## Trypanosoma brucei Tb927.2.5760 Flagellar Member 8

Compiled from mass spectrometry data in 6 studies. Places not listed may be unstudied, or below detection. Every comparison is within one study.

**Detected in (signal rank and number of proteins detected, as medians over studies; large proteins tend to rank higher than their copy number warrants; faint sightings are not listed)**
- bloodstream form	#1000 of 3900 (1 study)
- cultured cells	#1200 of 3700 (4 studies, 900 to 1500)

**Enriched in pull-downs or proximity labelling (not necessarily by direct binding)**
- streptavidin pull-downs from Trypanosoma brucei bloodstream forms | CARP3-BirA* proximity labelling vs control | quantified only in CARP3-BirA* (n=3)
- streptavidin pull-downs from soluble fraction of Trypanosoma brucei procyclic cells | Y14-TurboID pull-down vs parental control | quantified only in Y14 (n=2)